## Akkermansia muciniphila MucT whole-cell proteome after 12 hours in basal medium with vehicle (rows 1–356 of 1426)

Akkermansia muciniphila is a mucin-degrading bacterium of the human gut whose abundance rises when dietary proanthocyanidins, a class of polyphenols, are eaten. Here the type strain MucT was grown for 12 hours in basal medium with only the vehicle, serving as the control for cultures given cranberry or grape skin proanthocyanidins or the microbial polyphenol metabolite urolithin A. Cells were pelleted and lysed by sonication, and the whole lysate was digested for analysis.

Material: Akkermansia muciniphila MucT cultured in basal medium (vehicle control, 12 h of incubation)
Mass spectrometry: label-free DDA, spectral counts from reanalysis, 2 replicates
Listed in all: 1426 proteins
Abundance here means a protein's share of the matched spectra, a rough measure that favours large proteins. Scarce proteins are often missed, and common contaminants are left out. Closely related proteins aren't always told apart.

| Rank | Gene | Name | Abundance (%) |
| --- | --- | --- | --- |
| 1 | CXT95_07435 | Tetratricopeptide repeat protein | 1 |
| 2 | rpoB | DNA-directed RNA polymerase subunit beta | 0.92 |
| 3 | rpoC | DNA-directed RNA polymerase subunit beta' | 0.88 |
| 4 | groL | Chaperonin GroEL | 0.84 |
| 5 | CXT95_05630 | beta-galactosidase | 0.8 |
| 6 | CXT95_09705 | Pyruvate, phosphate dikinase | 0.77 |
| 7 | tuf | Elongation factor Tu | 0.68 |
| 8 | fusA | Elongation factor G | 0.62 |
| 9 | CXT95_08700 | Beta-galactosidase | 0.59 |
| 10 | CXT95_00285 | Beta-N-acetylhexosaminidase | 0.56 |
| 11 | CXT95_01970 | 30S ribosomal protein S1 | 0.56 |
| 12 | CXU09_00265 | Uncharacterized protein | 0.55 |
| 13 | pnp | Polyribonucleotide nucleotidyltransferase | 0.54 |
| 14 | rplA | Large ribosomal subunit protein uL1 | 0.54 |
| 15 | CXT95_01240 | F5/8 type C domain-containing protein | 0.53 |
| 16 | rpsD | Small ribosomal subunit protein uS4 | 0.53 |
| 17 | CXT95_07255 | Insulinase family protein | 0.52 |
| 18 | CXT95_05295 | ATP-dependent helicase | 0.5 |
| 19 | rplB | Large ribosomal subunit protein uL2 | 0.5 |
| 20 | CXT95_04430 | Tetratricopeptide repeat protein | 0.49 |
| 21 | CXU09_00865 | ATP-dependent Clp protease ATP-binding subunit | 0.48 |
| 22 | CXT95_03030 | Tetratricopeptide repeat protein | 0.45 |
| 23 | CXT95_11680 | DNA topoisomerase | 0.44 |
| 24 | CXT95_06920 | ROK family protein | 0.44 |
| 25 | CXT95_09670 | methylmalonyl-CoA mutase | 0.44 |
| 26 | pckG | Phosphoenolpyruvate carboxykinase | 0.43 |
| 27 | CXU09_05275 | Transcription elongation factor GreA | 0.42 |
| 28 | CXU09_12105 | Glycosyl hydrolase | 0.41 |
| 29 | sdhA | succinate dehydrogenase | 0.41 |
| 30 | gap | Glyceraldehyde-3-phosphate dehydrogenase | 0.41 |
| 31 | nusA | Transcription termination/antitermination protein NusA | 0.41 |
| 32 | CXU09_00145 | Thioredoxin domain-containing protein | 0.4 |
| 33 | CXU09_03545 | Acetyl-CoA hydrolase | 0.39 |
| 34 | clpB | Chaperone protein ClpB | 0.39 |
| 35 | CXT95_06215 | D-3-phosphoglycerate dehydrogenase | 0.38 |
| 36 | CXT95_07450 | Ribonuclease G | 0.38 |
| 37 | CXT95_08155 | Uncharacterized protein | 0.38 |
| 38 | CXT95_00115 | Sel1 repeat family protein | 0.37 |
| 39 | CXT95_08215 | alpha-L-fucosidase | 0.37 |
| 40 | CXT95_09665 | Methylmalonyl-CoA mutase | 0.36 |
| 41 | rplM | Large ribosomal subunit protein uL13 | 0.36 |
| 42 | CXT95_09730 | Vitamin B12-dependent ribonucleotide reductase | 0.36 |
| 43 | CXT95_03375 | Beta-galactosidase | 0.35 |
| 44 | CXT95_02350 | Uncharacterized protein | 0.34 |
| 45 | CXU09_01415 | Tail-specific protease | 0.33 |
| 46 | CXU09_07615 | Alpha-N-acetylgalactosaminidase | 0.33 |
| 47 | CXU09_05995 | Alpha-xylosidase | 0.33 |
| 48 | CXT95_01995 | Pseudouridine synthase | 0.32 |
| 49 | CXT95_06990 | beta-N-acetylhexosaminidase | 0.31 |
| 50 | CXT95_03035 | Uncharacterized protein | 0.31 |
| 51 | CXU09_03870 | Thioredoxin domain-containing protein | 0.31 |
| 52 | CXT95_02215 | Acyl-CoA carboxylase subunit beta | 0.31 |
| 53 | rplF | Large ribosomal subunit protein uL6 | 0.3 |
| 54 | CXU09_00290 | Arylsulfatase | 0.3 |
| 55 | fucI | L-fucose isomerase | 0.29 |
| 56 | secA | Protein translocase subunit SecA | 0.29 |
| 57 | CXT95_03045 | Cell division protein FtsA | 0.29 |
| 58 | rpsG | Small ribosomal subunit protein uS7 | 0.29 |
| 59 | carB_2 | Carbamoyl phosphate synthase large chain | 0.27 |
| 60 | CXU09_05335 | Uncharacterized protein | 0.27 |
| 61 | CXT95_02345 | Uncharacterized protein | 0.27 |
| 62 | gyrB | DNA gyrase subunit B | 0.27 |
| 63 | purH | Bifunctional purine biosynthesis protein PurH | 0.27 |
| 64 | rpsC | Small ribosomal subunit protein uS3 | 0.26 |
| 65 | CXT95_02635 | Uncharacterized protein | 0.26 |
| 66 | CXU09_05880 | Succinate dehydrogenase/fumarate reductase iron-sulfur subunit | 0.26 |
| 67 | CXT95_05580 | MarR family transcriptional regulator | 0.26 |
| 68 | CXT95_10400 | Thioredoxin domain-containing protein | 0.26 |
| 69 | CXT95_04600 | Tetratricopeptide repeat protein | 0.25 |
| 70 | CXT95_06750 | exo-alpha-sialidase | 0.25 |
| 71 | CXT95_07915 | RNA helicase | 0.25 |
| 72 | CXU09_06875 | Aminotransferase | 0.25 |
| 73 | CXU09_03185 | PA14 domain-containing protein | 0.25 |
| 74 | CXT95_03970 | Alpha-2-macroglobulin domain protein | 0.25 |
| 75 | CXT95_09315 | Glutamate dehydrogenase | 0.25 |
| 76 | CXT95_07600 | Uncharacterized protein | 0.25 |
| 77 | rplO | Large ribosomal subunit protein uL15 | 0.25 |
| 78 | rplC | Large ribosomal subunit protein uL3 | 0.24 |
| 79 | rpsH | Small ribosomal subunit protein uS8 | 0.24 |
| 80 | CXT95_05365 | Sulfatase | 0.24 |
| 81 | CXT95_02900 | Sulfatase | 0.24 |
| 82 | CXT95_07920 | Sulfatase | 0.24 |
| 83 | CXU22_00135 | Alpha-glucan family phosphorylase | 0.24 |
| 84 | CXT95_05890 | Beta-galactosidase | 0.24 |
| 85 | CXT95_03495 | Uncharacterized protein | 0.24 |
| 86 | infB | Translation initiation factor IF-2 | 0.24 |
| 87 | CXT95_10110 | HU family DNA-binding protein | 0.24 |
| 88 | CXT95_06135 | Fructose-bisphosphate aldolase | 0.23 |
| 89 | CXU09_00045 | Type IV pili twitching motility protein PilT | 0.23 |
| 90 | CXT95_00615 | oligopeptidase A | 0.23 |
| 91 | CXT95_03850 | Type II secretion system protein E | 0.23 |
| 92 | CXU09_06920 | HlyD family efflux transporter periplasmic adaptor subunit | 0.23 |
| 93 | rpsU | Small ribosomal subunit protein bS21 | 0.22 |
| 94 | aspS | Aspartate--tRNA(Asp/Asn) ligase | 0.22 |
| 95 | purC | Phosphoribosylaminoimidazole-succinocarboxamide synthase | 0.22 |
| 96 | CXT95_05385 | 1,4-alpha-glucan branching enzyme | 0.22 |
| 97 | rpsB | Small ribosomal subunit protein uS2 | 0.22 |
| 98 | pgi | Glucose-6-phosphate isomerase | 0.22 |
| 99 | CXT95_09420 | Pyruvate carboxyltransferase | 0.22 |
| 100 | rho | Multifunctional fusion protein | 0.21 |
| 101 | CXT95_06985 | Sulfatase | 0.21 |
| 102 | CXT95_04700 | Uncharacterized protein | 0.21 |
| 103 | CXU09_04935 | DeoR/GlpR transcriptional regulator | 0.21 |
| 104 | CXU09_07040 | Protease Do-like PDZ domain-containing protein | 0.21 |
| 105 | fabH | Beta-ketoacyl-[acyl-carrier-protein] synthase III | 0.21 |
| 106 | CXT95_09610 | Tryptophanase | 0.21 |
| 107 | CXT95_05270 | glycine--tRNA ligase | 0.21 |
| 108 | CXT95_10040 | Uncharacterized protein | 0.2 |
| 109 | CXT95_00245 | Fumarate hydratase class I | 0.2 |
| 110 | rplI | Large ribosomal subunit protein bL9 | 0.2 |
| 111 | CXT95_02640 | Uncharacterized protein | 0.2 |
| 112 | kbl | 2-amino-3-ketobutyrate coenzyme A ligase | 0.2 |
| 113 | rpsE | Small ribosomal subunit protein uS5 | 0.2 |
| 114 | CXU09_03115 | Glutamine synthetase type III | 0.2 |
| 115 | CXT95_02145 | Enterotoxin | 0.2 |
| 116 | CXT95_02365 | Peptidyl-prolyl cis-trans isomerase | 0.2 |
| 117 | CXT95_06680 | assimilatory sulfite reductase (NADPH) | 0.2 |
| 118 | bamA | Outer membrane protein assembly factor BamA | 0.2 |
| 119 | CXT95_05240 | DNA topoisomerase (ATP-hydrolyzing) | 0.2 |
| 120 | pgk | Phosphoglycerate kinase | 0.2 |
| 121 | tkt | Transketolase | 0.2 |
| 122 | CXT95_04770 | Non-specific protein-tyrosine kinase | 0.19 |
| 123 | rplT | Large ribosomal subunit protein bL20 | 0.19 |
| 124 | CXT95_00430 | PDZ domain-containing protein | 0.19 |
| 125 | rpoA | DNA-directed RNA polymerase subunit alpha | 0.19 |
| 126 | rpoD | RNA polymerase sigma factor SigA | 0.19 |
| 127 | CXT95_02685 | Alpha-N-acetylglucosaminidase | 0.19 |
| 128 | ileS | Isoleucine--tRNA ligase | 0.18 |
| 129 | CXT95_07885 | Amidophosphoribosyltransferase | 0.18 |
| 130 | CXT95_09545 | HNH Cas9-type domain-containing protein | 0.18 |
| 131 | tsf | Elongation factor Ts | 0.18 |
| 132 | CXT95_02340 | PDZ domain-containing protein | 0.18 |
| 133 | CXT95_00845 | F5/8 type C domain-containing protein | 0.18 |
| 134 | htpG | Chaperone protein HtpG | 0.18 |
| 135 | nifJ | Pyruvate:ferredoxin (Flavodoxin) oxidoreductase | 0.18 |
| 136 | CXT95_01805 | Phosphomannomutase | 0.18 |
| 137 | CXT95_10075 | GGGtGRT protein | 0.18 |
| 138 | sucD | Succinate--CoA ligase | 0.18 |
| 139 | rpsM | Small ribosomal subunit protein uS13 | 0.17 |
| 140 | fabF | 3-oxoacyl-[acyl-carrier-protein] synthase 2 | 0.17 |
| 141 | gmd | GDP-mannose 4,6-dehydratase | 0.17 |
| 142 | CXU09_08855 | starch synthase | 0.17 |
| 143 | CXT95_03730 | NADH-quinone oxidoreductase subunit L | 0.17 |
| 144 | rplE | Large ribosomal subunit protein uL5 | 0.17 |
| 145 | rplQ | Large ribosomal subunit protein bL17 | 0.17 |
| 146 | CXU09_09940 | L-glutamate gamma-semialdehyde dehydrogenase | 0.17 |
| 147 | CXT95_04290 | Polysaccharide deacetylase family protein | 0.17 |
| 148 | fabZ | Multifunctional fusion protein | 0.17 |
| 149 | CXU09_10635 | M42 family peptidase | 0.17 |
| 150 | rplL | Large ribosomal subunit protein bL12 | 0.17 |
| 151 | CXT95_03580 | Type II/III secretion system secretin-like domain-containing protein | 0.16 |
| 152 | CXT95_03285 | Uncharacterized protein | 0.16 |
| 153 | CXT95_02580 | Tetratricopeptide repeat protein | 0.16 |
| 154 | CXT95_01655 | Uncharacterized protein | 0.16 |
| 155 | CXT95_11355 | Tetratricopeptide repeat protein | 0.16 |
| 156 | rplK | Large ribosomal subunit protein uL11 | 0.16 |
| 157 | polA | DNA polymerase I | 0.16 |
| 158 | CXU09_01660 | Type II secretion system F family protein | 0.16 |
| 159 | argG | Argininosuccinate synthase | 0.16 |
| 160 | sucC | Succinate--CoA ligase | 0.16 |
| 161 | CXT95_06415 | 2-alkenal reductase | 0.16 |
| 162 | recA | Protein RecA | 0.16 |
| 163 | typA | Large ribosomal subunit assembly factor BipA | 0.16 |
| 164 | rpsL | Small ribosomal subunit protein uS12 | 0.16 |
| 165 | CXT95_00875 | Mucin desulfatase | 0.16 |
| 166 | CXU09_07570 | Glycosyl hydrolase family 98 putative carbohydrate-binding module domain-containing protein | 0.16 |
| 167 | CXT95_04370 | Thioredoxin domain-containing protein | 0.15 |
| 168 | rplN | Large ribosomal subunit protein uL14 | 0.15 |
| 169 | CXT95_11345 | RRM domain-containing protein | 0.15 |
| 170 | ilvC | Ketol-acid reductoisomerase (NADP(+)) | 0.15 |
| 171 | serS | Serine--tRNA ligase | 0.15 |
| 172 | CXT95_09470 | ATP-dependent helicase | 0.15 |
| 173 | mdh | Malate dehydrogenase | 0.15 |
| 174 | CXU09_00005 | Uncharacterized protein | 0.15 |
| 175 | rpiB | Serine hydroxymethyltransferase | 0.15 |
| 176 | rpsJ | Small ribosomal subunit protein uS10 | 0.15 |
| 177 | argH | Argininosuccinate lyase | 0.15 |
| 178 | CXT95_01695 | Transcriptional regulator | 0.15 |
| 179 | CXT95_08205 | Type II secretion system protein | 0.15 |
| 180 | dnaK | Chaperone protein DnaK | 0.15 |
| 181 | pyrB | Aspartate carbamoyltransferase | 0.15 |
| 182 | CXU09_01525 | NADH-quinone oxidoreductase subunit NuoF | 0.15 |
| 183 | CXU09_07550 | dTDP-glucose 4,6-dehydratase | 0.14 |
| 184 | CXT95_01860 | Type IV pili twitching motility protein PilT | 0.14 |
| 185 | pheT | Phenylalanine--tRNA ligase beta subunit | 0.14 |
| 186 | gcvP | Glycine dehydrogenase (decarboxylating) | 0.14 |
| 187 | leuA_2 | 2-isopropylmalate synthase | 0.14 |
| 188 | sucA | oxoglutarate dehydrogenase (succinyl-transferring) | 0.14 |
| 189 | CXU09_01625 | Cytidyltransferase | 0.14 |
| 190 | leuS | Leucine--tRNA ligase | 0.14 |
| 191 | CXU09_08040 | Penicillin-insensitive transglycosylase | 0.14 |
| 192 | trpD | Anthranilate phosphoribosyltransferase | 0.14 |
| 193 | CXT95_08080 | MFS transporter | 0.14 |
| 194 | CXT95_11810 | Acetylornithine transaminase | 0.14 |
| 195 | glnS | Glutamine--tRNA ligase | 0.14 |
| 196 | nusG | Transcription termination/antitermination protein NusG | 0.14 |
| 197 | HXS70_08015 | exo-alpha-sialidase | 0.14 |
| 198 | CXT95_10285 | Single-stranded DNA-binding protein | 0.14 |
| 199 | ilvB | Acetolactate synthase | 0.14 |
| 200 | pfkA | ATP-dependent 6-phosphofructokinase | 0.14 |
| 201 | eno | Enolase | 0.13 |
| 202 | CXU09_09995 | DNA translocase FtsK | 0.13 |
| 203 | CXT95_03855 | Type II/IV secretion system protein | 0.13 |
| 204 | rplJ | Large ribosomal subunit protein uL10 | 0.13 |
| 205 | CXT95_01870 | peptidylprolyl isomerase | 0.13 |
| 206 | valS | Valine--tRNA ligase | 0.13 |
| 207 | CXT95_06055 | GMP synthase (glutamine-hydrolyzing) | 0.13 |
| 208 | CXU09_04470 | DNA polymerase III subunit alpha | 0.13 |
| 209 | tig | Trigger factor | 0.13 |
| 210 | frr | Ribosome-recycling factor | 0.13 |
| 211 | atpA | ATP synthase subunit alpha | 0.13 |
| 212 | rnr | Ribonuclease R | 0.13 |
| 213 | CXT95_03595 | Thioredoxin domain-containing protein | 0.13 |
| 214 | CXT95_06220 | DUF1015 domain-containing protein | 0.13 |
| 215 | CXT95_00750 | DUF4340 domain-containing protein | 0.13 |
| 216 | murE | UDP-N-acetylmuramoyl-L-alanyl-D-glutamate--2,6-diaminopimelate ligase | 0.13 |
| 217 | ffh | Signal recognition particle protein | 0.13 |
| 218 | floA | Flotillin-like protein FloA | 0.13 |
| 219 | rpsI | Small ribosomal subunit protein uS9 | 0.13 |
| 220 | ppk1 | Polyphosphate kinase | 0.13 |
| 221 | CXU09_11620 | Tetratricopeptide repeat protein | 0.13 |
| 222 | CXT95_00645 | TlpA family protein disulfide reductase | 0.13 |
| 223 | CXT95_11745 | Dihydrolipoamide acetyltransferase component of pyruvate dehydrogenase complex | 0.12 |
| 224 | A0AAP8T935 | ABC transporter ATP-binding protein | 0.12 |
| 225 | CXT95_03815 | Fibronectin type-III domain-containing protein | 0.12 |
| 226 | CXT95_09380 | Efflux RND transporter periplasmic adaptor subunit | 0.12 |
| 227 | ftsH | ATP-dependent zinc metalloprotease FtsH | 0.12 |
| 228 | cysS | Cysteine--tRNA ligase | 0.12 |
| 229 | pyrG | CTP synthase | 0.12 |
| 230 | CXU09_07540 | Nucleotidyltransferase | 0.12 |
| 231 | CXT95_00455 | methionine--tRNA ligase | 0.12 |
| 232 | thrS | Threonine--tRNA ligase | 0.12 |
| 233 | tdh | L-threonine 3-dehydrogenase | 0.12 |
| 234 | CXT95_03670 | 4-alpha-glucanotransferase | 0.12 |
| 235 | CXT95_08520 | TonB-dependent receptor plug domain-containing protein | 0.12 |
| 236 | rplV | Large ribosomal subunit protein uL22 | 0.12 |
| 237 | CXT95_03880 | nucleoside-diphosphate kinase | 0.12 |
| 238 | fhs | Formate--tetrahydrofolate ligase | 0.12 |
| 239 | CXU09_05535 | Flotillin | 0.12 |
| 240 | CXT95_11120 | enoyl-[acyl-carrier-protein] reductase | 0.12 |
| 241 | pflB | Formate acetyltransferase | 0.12 |
| 242 | CXT95_09580 | PRTRC system protein C | 0.12 |
| 243 | CXT95_09900 | Adenylosuccinate lyase | 0.12 |
| 244 | CXT95_01490 | Molecular chaperone DnaK | 0.12 |
| 245 | CXT95_11630 | 3'-phosphate/5'-hydroxy nucleic acid ligase | 0.12 |
| 246 | CXT95_04630 | Glycosyl hydrolase family 98 putative carbohydrate-binding module domain-containing protein | 0.12 |
| 247 | CXT95_11130 | mannose-1-phosphate guanylyltransferase | 0.12 |
| 248 | CXU09_05580 | Meso-diaminopimelate D-dehydrogenase | 0.12 |
| 249 | CXT95_08755 | Integration host factor subunit beta | 0.12 |
| 250 | dnaX | DNA polymerase III subunit gamma/tau | 0.11 |
| 251 | rplP | Large ribosomal subunit protein uL16 | 0.11 |
| 252 | rpsQ | Small ribosomal subunit protein uS17 | 0.11 |
| 253 | CXT95_09190 | KH domain-containing protein | 0.11 |
| 254 | secD | Multifunctional fusion protein | 0.11 |
| 255 | rpmB | Large ribosomal subunit protein bL28 | 0.11 |
| 256 | CXT95_07320 | Prepilin-type N-terminal cleavage/methylation domain-containing protein | 0.11 |
| 257 | CXT95_06825 | Tetratricopeptide repeat protein | 0.11 |
| 258 | CXU09_04035 | PpiC domain-containing protein | 0.11 |
| 259 | CXT95_06905 | GNAT family N-acetyltransferase | 0.11 |
| 260 | CXT95_05435 | UTP--glucose-1-phosphate uridylyltransferase | 0.11 |
| 261 | CXT95_07855 | Lipoprotein | 0.11 |
| 262 | rpsR | Small ribosomal subunit protein bS18 | 0.11 |
| 263 | CXT95_00370 | AAA family ATPase | 0.11 |
| 264 | CXT95_09660 | DUF4175 domain-containing protein | 0.11 |
| 265 | CXT95_09405 | Iron-sulfur cluster carrier protein | 0.11 |
| 266 | CXT95_09530 | O-acetylhomoserine aminocarboxypropyltransferase | 0.11 |
| 267 | CXU09_01635 | Aminotransferase | 0.11 |
| 268 | CXT95_04280 | EF-hand domain-containing protein | 0.11 |
| 269 | CXT95_08770 | NUDIX domain-containing protein | 0.11 |
| 270 | msrB | Multifunctional fusion protein | 0.11 |
| 271 | guaB | Inosine-5'-monophosphate dehydrogenase | 0.11 |
| 272 | CXT95_11030 | Band 7 domain-containing protein | 0.11 |
| 273 | CXT95_06020 | Prepilin-type cleavage/methylation domain-containing protein | 0.11 |
| 274 | CXT95_08360 | Uncharacterized protein | 0.11 |
| 275 | CXT95_02170 | 6-phosphofructokinase | 0.11 |
| 276 | CXT95_05255 | Tetratricopeptide repeat protein | 0.11 |
| 277 | CXT95_07535 | Cycloartenol synthase | 0.11 |
| 278 | CXT95_05345 | Dipeptidase | 0.11 |
| 279 | CXU09_06855 | Uncharacterized protein | 0.11 |
| 280 | CXT95_10080 | NIF system FeS cluster assembly NifU N-terminal domain-containing protein | 0.11 |
| 281 | CXT95_04690 | Phosphate acetyl/butaryl transferase domain-containing protein | 0.11 |
| 282 | CXT95_03560 | Enoyl-[acyl-carrier-protein] reductase | 0.11 |
| 283 | CXT95_02240 | Protein kinase domain-containing protein | 0.1 |
| 284 | CXU09_07460 | threonine ammonia-lyase | 0.1 |
| 285 | CXU09_05865 | UDP-glucuronate decarboxylase | 0.1 |
| 286 | CXT95_00790 | DEAD-box ATP-dependent RNA helicase RhpA | 0.1 |
| 287 | CXT95_03785 | PpiC domain-containing protein | 0.1 |
| 288 | prfB | Peptide chain release factor 2 | 0.1 |
| 289 | CXT95_00745 | DUF7088 domain-containing protein | 0.1 |
| 290 | CXU09_11010 | DNA topoisomerase (ATP-hydrolyzing) | 0.1 |
| 291 | lpdA | Dihydrolipoyl dehydrogenase | 0.1 |
| 292 | alaS | Alanine--tRNA ligase | 0.1 |
| 293 | CXU09_02060 | AMP nucleosidase | 0.099 |
| 294 | CXU09_05005 | Glycosyl hydrolase family 98 putative carbohydrate-binding module domain-containing protein | 0.099 |
| 295 | ribBA | Riboflavin biosynthesis protein RibBA | 0.099 |
| 296 | CXU09_09960 | Catalase | 0.099 |
| 297 | ahcY | Adenosylhomocysteinase | 0.099 |
| 298 | CXU09_04460 | Glutamate decarboxylase | 0.099 |
| 299 | CXU09_11600 | 2-acyl-glycerophospho-ethanolamine acyltransferase | 0.099 |
| 300 | CXT95_10470 | AsmA-like C-terminal domain-containing protein | 0.099 |
| 301 | argF | Ornithine carbamoyltransferase | 0.098 |
| 302 | proS | Proline--tRNA ligase | 0.098 |
| 303 | purM | Phosphoribosylformylglycinamidine cyclo-ligase | 0.098 |
| 304 | trxA | Thioredoxin | 0.098 |
| 305 | dnaN | Beta sliding clamp | 0.096 |
| 306 | CXT95_07595 | Penicillin-binding protein 2 | 0.095 |
| 307 | CXT95_01770 | Saccharopine dehydrogenase | 0.095 |
| 308 | CXT95_00435 | Malate dehydrogenase | 0.095 |
| 309 | CXT95_03915 | Citrate synthase | 0.094 |
| 310 | CXT95_01390 | Protein kinase domain-containing protein | 0.094 |
| 311 | CXT95_10510 | Class I SAM-dependent rRNA methyltransferase | 0.094 |
| 312 | CXT95_01730 | Tyrosine--tRNA ligase | 0.094 |
| 313 | CXT95_10735 | MoxR family ATPase | 0.093 |
| 314 | CXT95_02250 | Alpha/beta hydrolase | 0.093 |
| 315 | CXT95_05650 | L,D-TPase catalytic domain-containing protein | 0.093 |
| 316 | CXT95_00610 | Oxidoreductase | 0.092 |
| 317 | nuoI | NADH-quinone oxidoreductase subunit I | 0.092 |
| 318 | mreB | Cell shape-determining protein MreB | 0.092 |
| 319 | rplS | Large ribosomal subunit protein bL19 | 0.091 |
| 320 | CXT95_06120 | Glycoside hydrolase family 16 protein | 0.091 |
| 321 | CXT95_04680 | 50S ribosomal protein L31 | 0.091 |
| 322 | CXT95_06090 | ATP-grasp domain-containing protein | 0.091 |
| 323 | CXT95_09495 | Methylmalonyl Co-A mutase-associated GTPase MeaB | 0.09 |
| 324 | CXT95_06025 | Phospho-2-dehydro-3-deoxyheptonate aldolase | 0.09 |
| 325 | CXU09_08850 | Uncharacterized protein | 0.09 |
| 326 | gcvT | Aminomethyltransferase | 0.09 |
| 327 | CXT95_03070 | Xaa-Pro aminopeptidase | 0.089 |
| 328 | CXU09_00255 | DNA topoisomerase | 0.089 |
| 329 | hrpA | RNA helicase | 0.089 |
| 330 | CXU09_10185 | Dihydrolipoamide acetyltransferase component of pyruvate dehydrogenase complex | 0.089 |
| 331 | adk | Adenylate kinase | 0.089 |
| 332 | CXT95_10385 | PDZ domain-containing protein | 0.089 |
| 333 | rsmA | Ribosomal RNA small subunit methyltransferase A | 0.089 |
| 334 | CXU09_00340 | Dihydroorotase | 0.088 |
| 335 | CXT95_05125 | Aldose 1-epimerase | 0.088 |
| 336 | CXU09_02010 | Peptidase M60 domain-containing protein | 0.088 |
| 337 | lysS | Lysine--tRNA ligase | 0.087 |
| 338 | CXU09_11625 | Tetratricopeptide repeat protein | 0.087 |
| 339 | CXT95_03575 | AsmA-like C-terminal domain-containing protein | 0.087 |
| 340 | efp | Elongation factor P | 0.087 |
| 341 | pyrD | Dihydroorotate dehydrogenase (quinone) | 0.087 |
| 342 | CXT95_10530 | Class I SAM-dependent rRNA methyltransferase | 0.086 |
| 343 | CXT95_00765 | Bifunctional chorismate mutase/prephenate dehydratase | 0.086 |
| 344 | CXT95_03585 | Glycosyl hydrolase family 13 catalytic domain-containing protein | 0.085 |
| 345 | gltX | Glutamate--tRNA ligase | 0.085 |
| 346 | atpD | ATP synthase subunit beta | 0.084 |
| 347 | CXT95_09870 | N-acylglucosamine 2-epimerase | 0.084 |
| 348 | CXT95_01310 | Glutamyl-tRNA amidotransferase | 0.084 |
| 349 | CXT95_04725 | non-specific serine/threonine protein kinase | 0.084 |
| 350 | hisC | Histidinol-phosphate aminotransferase | 0.083 |
| 351 | hisG | ATP phosphoribosyltransferase | 0.083 |
| 352 | CXT95_03140 | Peptidase M43 pregnancy-associated plasma-A domain-containing protein | 0.082 |
| 353 | CXT95_04180 | Prepilin-type N-terminal cleavage/methylation domain-containing protein | 0.082 |
| 354 | CXU09_09980 | Rubrerythrin | 0.082 |
| 355 | CXU09_02175 | Peptidase S11 D-alanyl-D-alanine carboxypeptidase A N-terminal domain-containing protein | 0.082 |
| 356 | CXU09_08355 | Uncharacterized protein | 0.081 |

Besides the expected transcription and translation machinery (RNA polymerase subunits, elongation factors, ribosomal proteins) and the chaperonin GroEL, glycoside hydrolases rank high, including several beta-galactosidases, beta-N-acetylhexosaminidases, an alpha-L-fucosidase and an alpha-N-acetylgalactosaminidase. These enzymes strip the sugars off host glycans such as mucin, the specialty of this organism. Because the ranking is based on spectral counts, large proteins such as the RNA polymerase subunits tend to be placed higher than their molar abundance would warrant.